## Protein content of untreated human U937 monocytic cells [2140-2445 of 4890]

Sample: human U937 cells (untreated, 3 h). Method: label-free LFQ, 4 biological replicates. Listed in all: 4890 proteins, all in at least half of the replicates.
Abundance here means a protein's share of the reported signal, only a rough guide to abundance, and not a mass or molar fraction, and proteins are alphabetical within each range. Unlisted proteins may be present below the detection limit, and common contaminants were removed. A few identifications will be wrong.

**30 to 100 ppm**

| Gene | Accession | Description |
| --- | --- | --- |
| AAAS | Q9NRG9 | Aladin |
| ABCD3 | P28288 | ATP-binding cassette sub-family D member 3 |
| ABHD10 | Q9NUJ1 | Palmitoyl-protein thioesterase ABHD10, mitochondrial |
| ABHD12 | Q8N2K0 | Lysophosphatidylserine lipase ABHD12 |
| ACAP1 | Q15027 | Arf-GAP with coiled-coil, ANK repeat and PH domain-containing protein 1 |
| ADAM17 | P78536 | Disintegrin and metalloproteinase domain-containing protein 17 |
| ADD1 | P35611 | Alpha-adducin |
| AK6 | Q9Y3D8 | Adenylate kinase isoenzyme 6 |
| AKAP1 | Q92667 | A-kinase anchor protein 1, mitochondrial |
| AKAP8L | Q9ULX6 | A-kinase anchor protein 8-like |
| ANKHD1 | Q8IWZ3 | Ankyrin repeat and KH domain-containing protein 1 |
| ANKRD27 | Q96NW4 | Ankyrin repeat domain-containing protein 27 |
| ANLN | Q9NQW6 | Anillin |
| AP1G1 | O43747 | AP-1 complex subunit gamma-1 |
| APPL1 | Q9UKG1 | DCC-interacting protein 13-alpha |
| ARAP1 | Q96P48 | Arf-GAP with Rho-GAP domain, ANK repeat and PH domain-containing protein 1 |
| ARF5 | P84085 | ADP-ribosylation factor 5 |
| ARF6 | P62330 | ADP-ribosylation factor 6 |
| ARFGAP1 | Q8N6T3 | ADP-ribosylation factor GTPase-activating protein 1 |
| ARHGEF18 | Q6ZSZ5 | Rho guanine nucleotide exchange factor 18 |
| ARID1B | Q8NFD5 | AT-rich interactive domain-containing protein 1B |
| ARIH1 | Q9Y4X5 | E3 ubiquitin-protein ligase ARIH1 |
| ASL | P04424 | Argininosuccinate lyase |
| ASMTL | O95671 | Probable bifunctional dTTP/UTP pyrophosphatase/methyltransferase protein |
| ATG7 | O95352 | Ubiquitin-like modifier-activating enzyme ATG7 |
| ATP5MK | Q96IX5 | ATP synthase F(0) complex subunit k, mitochondrial |
| ATP6V1F | Q16864 | V-type proton ATPase subunit F |
| AUP1 | Q9Y679 | Lipid droplet-regulating VLDL assembly factor AUP1 |
| AZU1 | P20160 | Azurocidin |
| B3GAT3 | O94766 | Galactosylgalactosylxylosylprotein 3-beta-glucuronosyltransferase 3 |
| BAX | Q07812 | Apoptosis regulator BAX |
| BAZ1A | Q9NRL2 | Bromodomain adjacent to zinc finger domain protein 1A |
| BPNT1 | O95861 | 3'(2'),5'-bisphosphate nucleotidase 1 |
| BRCC3 | P46736 | Lys-63-specific deubiquitinase BRCC36 |
| CAPN7 | Q9Y6W3 | Calpain-7 |
| CASP2 | P42575 | Caspase-2 |
| CASP3 | P42574 | Caspase-3 |
| CCDC22 | O60826 | Coiled-coil domain-containing protein 22 |
| CCDC51 | Q96ER9 | Mitochondrial potassium channel |
| CCNB1 | P14635 | G2/mitotic-specific cyclin-B1 |
| CCNT1 | O60563 | Cyclin-T1 |
| CD47 | Q08722 | Leukocyte surface antigen CD47 |
| CDK13 | Q14004 | Cyclin-dependent kinase 13 |
| CDK4 | P11802 | Cyclin-dependent kinase 4 |
| CEP152 | O94986 | Centrosomal protein of 152 kDa |
| CEP250 | Q9BV73 | Centrosome-associated protein CEP250 |
| CERS2 | Q96G23 | Ceramide synthase 2 |
| CFDP1 | Q9UEE9 | Craniofacial development protein 1 |
| CHAF1A | Q13111 | Chromatin assembly factor 1 subunit A |
| CHCHD2/CHCHD2P9 | Q9Y6H1 | Coiled-coil-helix-coiled-coil-helix domain-containing protein 2 |
| CHLSN | Q9BRJ6 | Protein cholesin |
| CHMP2A | O43633 | Charged multivesicular body protein 2a |
| CISD1 | Q9NZ45 | CDGSH iron-sulfur domain-containing protein 1 |
| CLIP1 | P30622 | CAP-Gly domain-containing linker protein 1 |
| COPS6 | Q7L5N1 | COP9 signalosome complex subunit 6 |
| COPS8 | Q99627 | COP9 signalosome complex subunit 8 |
| COX5B | P10606 | Cytochrome c oxidase subunit 5B, mitochondrial |
| CPPED1 | Q9BRF8 | Serine/threonine-protein phosphatase CPPED1 |
| CPT1A | P50416 | Carnitine O-palmitoyltransferase 1, liver isoform |
| CRNKL1 | Q9BZJ0 | Crooked neck-like protein 1 |
| CSTF3 | Q12996 | Cleavage stimulation factor subunit 3 |
| CTCF | P49711 | Transcriptional repressor CTCF |
| CTSH | P09668 | Pro-cathepsin H |
| CTSS | P25774 | Cathepsin S |
| CWC15 | Q9P013 | Spliceosome-associated protein CWC15 homolog |
| CWF19L1 | Q69YN2 | CWF19-like protein 1 |
| CYBA | P13498 | Cytochrome b-245 light chain |
| CYP51A1 | Q16850 | Lanosterol 14-alpha demethylase |
| DAP | P51397 | Death-associated protein 1 |
| DCAF13 | Q9NV06 | DDB1- and CUL4-associated factor 13 |
| DDI2 | Q5TDH0 | Protein DDI1 homolog 2 |
| DDX47 | Q9H0S4 | Probable ATP-dependent RNA helicase DDX47 |
| DDX52 | Q9Y2R4 | Probable ATP-dependent RNA helicase DDX52 |
| DENND3 | A2RUS2 | DENN domain-containing protein 3 |
| DENR | O43583 | Density-regulated protein |
| DHPS | P49366 | Deoxyhypusine synthase |
| DHX29 | Q7Z478 | ATP-dependent RNA helicase DHX29 |
| DHX38 | Q92620 | Pre-mRNA-splicing factor ATP-dependent RNA helicase PRP16 |
| DMXL2 | Q8TDJ6 | DmX-like protein 2 |
| DPM1 | O60762 | Dolichol-phosphate mannosyltransferase subunit 1 |
| DTD1 | Q8TEA8 | D-aminoacyl-tRNA deacylase 1 |
| DUS3L | Q96G46 | tRNA-dihydrouridine(47) synthase [NAD(P)(+)]-like |
| DUSP3 | P51452 | Dual specificity protein phosphatase 3 |
| DYNLRB1/DYNLRB2 | Q9NP97 | Dynein light chain roadblock-type 1 |
| ECHDC1 | Q9NTX5 | Ethylmalonyl-CoA decarboxylase |
| EEFSEC | P57772 | Selenocysteine-specific elongation factor |
| EIF2B5 | Q13144 | Translation initiation factor eIF2B subunit epsilon |
| EIF4G3 | O43432 | Eukaryotic translation initiation factor 4 gamma 3 |
| ENOPH1 | Q9UHY7 | Enolase-phosphatase E1 |
| EPB41L3 | Q9Y2J2 | Band 4.1-like protein 3 |
| ERGIC3 | Q9Y282 | Endoplasmic reticulum-Golgi intermediate compartment protein 3 |
| ERLIN2 | O94905 | Erlin-2 |
| EXOSC2 | Q13868 | Exosome complex component RRP4 |
| FAF2 | Q96CS3 | FAS-associated factor 2 |
| FAM114A2 | Q9NRY5 | Protein FAM114A2 |
| FAM98A | Q8NCA5 | Protein FAM98A |
| FHL3 | Q13643 | Four and a half LIM domains protein 3 |
| FLI1 | Q01543 | Friend leukemia integration 1 transcription factor |
| FOXK2 | Q01167 | Forkhead box protein K2 |
| FTL | P02792 | Ferritin light chain |
| FYB1 | O15117 | FYN-binding protein 1 |
| GBA1 | P04062 | Lysosomal acid glucosylceramidase |
| GEMIN4 | P57678 | Gem-associated protein 4 |
| GLMN | Q92990 | Glomulin |
| GLRX | P35754 | Glutaredoxin-1 |
| GNAI3 | P08754 | Guanine nucleotide-binding protein G(i) subunit alpha-3 |
| GNL3L | Q9NVN8 | Guanine nucleotide-binding protein-like 3-like protein |
| GNPDA1 | P46926 | Glucosamine-6-phosphate deaminase 1 |
| GOLGA2 | Q08379 | Golgin subfamily A member 2 |
| GOPC | Q9HD26 | Golgi-associated PDZ and coiled-coil motif-containing protein |
| GPAA1 | O43292 | GPI-anchor transamidase component GPAA1 |
| GPX4 | P36969 | Phospholipid hydroperoxide glutathione peroxidase GPX4 |
| GTF2E2 | P29084 | Transcription initiation factor IIE subunit beta |
| GTF3C4 | Q9UKN8 | General transcription factor 3C polypeptide 4 |
| HCK | P08631 | Tyrosine-protein kinase HCK |
| HEATR3 | Q7Z4Q2 | HEAT repeat-containing protein 3 |
| HSBP1 | O75506 | Heat shock factor-binding protein 1 |
| ICAM1 | P05362 | Intercellular adhesion molecule 1 |
| IL16 | Q14005 | Pro-interleukin-16 |
| IMP4 | Q96G21 | U3 small nucleolar ribonucleoprotein protein IMP4 |
| IPO11 | Q9UI26 | Importin-11 |
| IPO8 | O15397 | Importin-8 |
| IREB2 | P48200 | Iron-responsive element-binding protein 2 |
| IRF2BP1 | Q8IU81 | Interferon regulatory factor 2-binding protein 1 |
| IWS1 | Q96ST2 | Protein IWS1 homolog |
| JAGN1 | Q8N5M9 | Protein jagunal homolog 1 |
| K7EQG2 | K7EQG2 | Uncharacterized protein |
| KIF22 | Q14807 | Kinesin-like protein KIF22 |
| KPNA6 | O60684 | Importin subunit alpha-7 |
| KRI1 | Q8N9T8 | Protein KRI1 homolog |
| LEO1 | Q8WVC0 | RNA polymerase-associated protein LEO1 |
| LZIC | Q8WZA0 | Protein LZIC |
| M0QYT0 | M0QYT0 | RRM domain-containing protein |
| MACROD1 | Q9BQ69 | ADP-ribose glycohydrolase MACROD1 |
| MAD2L1 | Q13257 | Mitotic spindle assembly checkpoint protein MAD2A |
| MAIP1 | Q8WWC4 | m-AAA protease-interacting protein 1, mitochondrial |
| MAP7D1 | Q3KQU3 | MAP7 domain-containing protein 1 |
| MAP7D3 | Q8IWC1 | MAP7 domain-containing protein 3 |
| MAZ | P56270 | Myc-associated zinc finger protein |
| MBOAT7 | Q96N66 | Membrane-bound acylglycerophosphatidylinositol O-acyltransferase MBOAT7 |
| MCCC2 | Q9HCC0 | Methylcrotonoyl-CoA carboxylase beta chain, mitochondrial |
| MCTS1 | Q9ULC4 | Malignant T-cell-amplified sequence 1 |
| MFSD10 | Q14728 | Major facilitator superfamily domain-containing protein 10 |
| MGST1 | P10620 | Microsomal glutathione S-transferase 1 |
| MLH1 | P40692 | DNA mismatch repair protein Mlh1 |
| MORC3 | Q14149 | MORC family CW-type zinc finger protein 3 |
| MORF4L2 | Q15014 | Mortality factor 4-like protein 2 |
| MOV10 | Q9HCE1 | Helicase MOV-10 |
| MPG | P29372 | DNA-3-methyladenine glycosylase |
| MRPL15 | Q9P015 | Large ribosomal subunit protein uL15m |
| MRPL19 | P49406 | Large ribosomal subunit protein bL19m |
| MRPS23 | Q9Y3D9 | Small ribosomal subunit protein mS23 |
| MRPS31 | Q92665 | Small ribosomal subunit protein mS31 |
| MT-CO2 | P00403 | Cytochrome c oxidase subunit 2 |
| MTCH1 | Q9NZJ7 | Mitochondrial carrier homolog 1 |
| MTHFD2 | P13995 | Bifunctional methylenetetrahydrofolate dehydrogenase/cyclohydrolase, mitochondrial |
| MTOR | P42345 | Serine/threonine-protein kinase mTOR |
| MTX1 | Q13505 | Metaxin-1 |
| MYG1 | Q9HB07 | MYG1 exonuclease |
| MYO9B | Q13459 | Unconventional myosin-IXb |
| NAXE | Q8NCW5 | NAD(P)H-hydrate epimerase |
| NBEAL2 | Q6ZNJ1 | Neurobeachin-like protein 2 |
| NDUFA4 | O00483 | Cytochrome c oxidase subunit NDUFA4 |
| NEK9 | Q8TD19 | Serine/threonine-protein kinase Nek9 |
| NELFA | Q9H3P2 | Negative elongation factor A |
| NELFB | Q8WX92 | Negative elongation factor B |
| NEMF | O60524 | Ribosome quality control complex subunit NEMF |
| NGDN | Q8NEJ9 | Neuroguidin |
| NIBAN2 | Q96TA1 | Protein Niban 2 |
| NIPBL | Q6KC79 | Nipped-B-like protein |
| NIPSNAP3A | Q9UFN0 | Protein NipSnap homolog 3A |
| NOP53 | Q9NZM5 | Ribosome biogenesis protein NOP53 |
| NPTN | Q9Y639 | Neuroplastin |
| NQO1 | P15559 | NAD(P)H dehydrogenase [quinone] 1 |
| NUP188 | Q5SRE5 | Nucleoporin NUP188 |
| NUP35 | Q8NFH5 | Nucleoporin NUP35 |
| NXF1 | Q9UBU9 | Nuclear RNA export factor 1 |
| OSBPL8 | Q9BZF1 | Oxysterol-binding protein-related protein 8 |
| OTUD6B | Q8N6M0 | Deubiquitinase OTUD6B |
| PACSIN2 | Q9UNF0 | Protein kinase C and casein kinase substrate in neurons protein 2 |
| PAFAH1B2 | P68402 | Platelet-activating factor acetylhydrolase IB subunit alpha2 |
| PATL1 | Q86TB9 | Protein PAT1 homolog 1 |
| PBRM1 | Q86U86 | Protein polybromo-1 |
| PCBD1 | P61457 | Pterin-4-alpha-carbinolamine dehydratase |
| PDIA5 | Q14554 | Protein disulfide-isomerase A5 |
| PELO | Q9BRX2 | Protein pelota homolog |
| PEX14 | O75381 | Peroxisomal membrane protein PEX14 |
| PIGT | Q969N2 | GPI-anchor transamidase component PIGT |
| PIK3AP1 | Q6ZUJ8 | Phosphoinositide 3-kinase adapter protein 1 |
| PIK3CG | P48736 | Phosphatidylinositol 4,5-bisphosphate 3-kinase catalytic subunit gamma isoform |
| PLCB3 | Q01970 | 1-phosphatidylinositol 4,5-bisphosphate phosphodiesterase beta-3 |
| PMM2 | O15305 | Phosphomannomutase 2 |
| POLD3 | Q15054 | DNA polymerase delta subunit 3 |
| POM121C | A8CG34 | Nuclear envelope pore membrane protein POM 121C |
| PPAN | Q9NQ55 | Suppressor of SWI4 1 homolog |
| PPIP5K2 | O43314 | Inositol hexakisphosphate and diphosphoinositol-pentakisphosphate kinase 2 |
| PPP1CC | P36873 | Serine/threonine-protein phosphatase PP1-gamma catalytic subunit |
| PPP1R9B | Q96SB3 | Neurabin-2 |
| PPP4R3A | Q6IN85 | Serine/threonine-protein phosphatase 4 regulatory subunit 3A |
| PQBP1 | O60828 | Polyglutamine-binding protein 1 |
| PRKACA | P17612 | cAMP-dependent protein kinase catalytic subunit alpha |
| PSPH | P78330 | Phosphoserine phosphatase |
| PTGS1 | P23219 | Prostaglandin G/H synthase 1 |
| PTPN23 | Q9H3S7 | Tyrosine-protein phosphatase non-receptor type 23 |
| PTRHD1 | Q6GMV3 | Putative peptidyl-tRNA hydrolase PTRHD1 |
| PYM1 | Q9BRP8 | Partner of Y14 and mago |
| RAB8B | Q92930 | Ras-related protein Rab-8B |
| RASGRP2 | Q7LDG7 | RAS guanyl-releasing protein 2 |
| RBM22 | Q9NW64 | Pre-mRNA-splicing factor RBM22 |
| RBM27 | Q9P2N5 | RNA-binding protein 27 |
| REPIN1 | Q9BWE0 | DNA-binding protein REPIN1 |
| REPS1 | Q96D71 | RalBP1-associated Eps domain-containing protein 1 |
| RER1 | O15258 | Protein RER1 |
| RFTN1 | Q14699 | Raftlin |
| RHEB | Q15382 | GTP-binding protein Rheb |
| RIOX2 | Q8IUF8 | Ribosomal oxygenase 2 |
| RMDN1 | Q96DB5 | Regulator of microtubule dynamics protein 1 |
| RNASEH2C | Q8TDP1 | Ribonuclease H2 subunit C |
| RPE | Q96AT9 | Ribulose-phosphate 3-epimerase |
| RPUSD2 | Q8IZ73 | Pseudouridylate synthase RPUSD2 |
| RRAGC | Q9HB90 | Ras-related GTP-binding protein C |
| RRP7A | Q9Y3A4 | Ribosomal RNA-processing protein 7 homolog A |
| RSF1 | Q96T23 | Remodeling and spacing factor 1 |
| S100A10 | P60903 | Protein S100-A10 |
| SAMM50 | Q9Y512 | Sorting and assembly machinery component 50 homolog |
| SARS2 | Q9NP81 | Serine--tRNA ligase, mitochondrial |
| SCCPDH | Q8NBX0 | Saccharopine dehydrogenase-like oxidoreductase |
| SCFD1 | Q8WVM8 | Sec1 family domain-containing protein 1 |
| SEC62 | Q99442 | Translocation protein SEC62 |
| SEH1L | Q96EE3 | Nucleoporin SEH1 |
| SEPTIN9 | Q9UHD8 | Septin-9 |
| SFXN3 | Q9BWM7 | Sideroflexin-3 |
| SLBP | Q14493 | Histone RNA hairpin-binding protein |
| SLC25A11 | Q02978 | Mitochondrial 2-oxoglutarate/malate carrier protein |
| SLC2A1 | P11166 | Solute carrier family 2, facilitated glucose transporter member 1 |
| SMAP2 | Q8WU79 | Stromal membrane-associated protein 2 |
| SNUPN | O95149 | Snurportin-1 |
| SNX27 | Q96L92 | Sorting nexin-27 |
| SPC25 | Q9HBM1 | Kinetochore protein Spc25 |
| SPG21 | Q9NZD8 | Maspardin |
| SREK1 | Q8WXA9 | Splicing regulatory glutamine/lysine-rich protein 1 |
| SRGAP2/SRGAP2B | O75044 | SLIT-ROBO Rho GTPase-activating protein 2 |
| SSU72 | Q9NP77 | RNA polymerase II subunit A C-terminal domain phosphatase SSU72 |
| STEAP3 | Q658P3 | Metalloreductase STEAP3 |
| STIM1 | Q13586 | Stromal interaction molecule 1 |
| STK38 | Q15208 | Serine/threonine-protein kinase 38 |
| STRBP | Q96SI9 | Spermatid perinuclear RNA-binding protein |
| STUB1 | Q9UNE7 | E3 ubiquitin-protein ligase CHIP |
| STX12 | Q86Y82 | Syntaxin-12 |
| STX4 | Q12846 | Syntaxin-4 |
| STX7 | O15400 | Syntaxin-7 |
| SUGP2 | Q8IX01 | SURP and G-patch domain-containing protein 2 |
| SURF4 | O15260 | Surfeit locus protein 4 |
| SYF2 | O95926 | Pre-mRNA-splicing factor SYF2 |
| TAPBP | O15533 | Tapasin |
| TARS2 | Q9BW92 | Threonine--tRNA ligase, mitochondrial |
| TERF2IP | Q9NYB0 | Telomeric repeat-binding factor 2-interacting protein 1 |
| TESC | Q96BS2 | Calcineurin B homologous protein 3 |
| TFAM | Q00059 | Transcription factor A, mitochondrial |
| TGFBR1 | P36897 | TGF-beta receptor type-1 |
| TGOLN2 | O43493 | Trans-Golgi network integral membrane protein 2 |
| THOC3 | Q96J01 | THO complex subunit 3 |
| THOC7 | Q6I9Y2 | THO complex subunit 7 |
| THUMPD3 | Q9BV44 | tRNA (guanine(6)-N(2))-methyltransferase THUMP3 |
| TIA1 | P31483 | Cytotoxic granule associated RNA binding protein TIA1 |
| TIMM10 | P62072 | Mitochondrial import inner membrane translocase subunit Tim10 |
| TIMM8A | O60220 | Mitochondrial import inner membrane translocase subunit Tim8 A |
| TIMM8B | Q9Y5J9 | Mitochondrial import inner membrane translocase subunit Tim8 B |
| TNKS1BP1 | Q9C0C2 | 182 kDa tankyrase-1-binding protein |
| TOE1 | Q96GM8 | Target of EGR1 protein 1 |
| TOMM5 | Q8N4H5 | Mitochondrial import receptor subunit TOM5 homolog |
| TOR1AIP2 | Q8NFQ8 | Torsin-1A-interacting protein 2 |
| TP53RK | Q96S44 | EKC/KEOPS complex subunit TP53RK |
| TRAPPC3 | O43617 | Trafficking protein particle complex subunit 3 |
| TRIP12 | Q14669 | E3 ubiquitin-protein ligase TRIP12 |
| TRIP13 | Q15645 | Pachytene checkpoint protein 2 homolog |
| TRMT1L | Q7Z2T5 | tRNA (guanine(27)-N(2))-dimethyltransferase |
| TRMT61A | Q96FX7 | tRNA (adenine(58)-N(1))-methyltransferase catalytic subunit TRMT61A |
| TUBA1C | Q9BQE3 | Tubulin alpha-1C chain |
| TUBB4A | P04350 | Tubulin beta-4A chain |
| TUBG1/TUBG2 | P23258 | Tubulin gamma-1 chain |
| TUBGCP3 | Q96CW5 | Gamma-tubulin complex component 3 |
| UBA5 | Q9GZZ9 | Ubiquitin-like modifier-activating enzyme 5 |
| UBE2A | P49459 | Ubiquitin-conjugating enzyme E2 A |
| UBXN4 | Q92575 | UBX domain-containing protein 4 |
| UFC1 | Q9Y3C8 | Ubiquitin-fold modifier-conjugating enzyme 1 |
| UFD1 | Q92890 | Ubiquitin recognition factor in ER-associated degradation protein 1 |
| UQCR10 | Q9UDW1 | Cytochrome b-c1 complex subunit 9 |
| UQCRB | P14927 | Cytochrome b-c1 complex subunit 7 |
| UQCRQ | O14949 | Cytochrome b-c1 complex subunit 8 |
| USP15 | Q9Y4E8 | Ubiquitin carboxyl-terminal hydrolase 15 |
| USP4 | Q13107 | Ubiquitin carboxyl-terminal hydrolase 4 |
| USP48 | Q86UV5 | Ubiquitin carboxyl-terminal hydrolase 48 |
| UTP20 | O75691 | Small subunit processome component 20 homolog |
| VKORC1L1 | Q8N0U8 | Vitamin K epoxide reductase complex subunit 1-like protein 1 |
| VPS33A | Q96AX1 | Vacuolar protein sorting-associated protein 33A |
| WASHC5 | Q12768 | WASH complex subunit 5 |
| WDR5 | P61964 | WD repeat-containing protein 5 |
| WDR55 | Q9H6Y2 | WD repeat-containing protein 55 |
| WDR74 | Q6RFH5 | WD repeat-containing protein 74 |
| WDR77 | Q9BQA1 | Methylosome protein WDR77 |
| XPO4 | Q9C0E2 | Exportin-4 |
| YTHDC1 | Q96MU7 | YTH domain-containing protein 1 |
| ZNF318 | Q5VUA4 | Zinc finger protein 318 |
| ZNF512 | Q96ME7 | Zinc finger protein 512 |
| ZNF598 | Q86UK7 | E3 ubiquitin-protein ligase ZNF598 |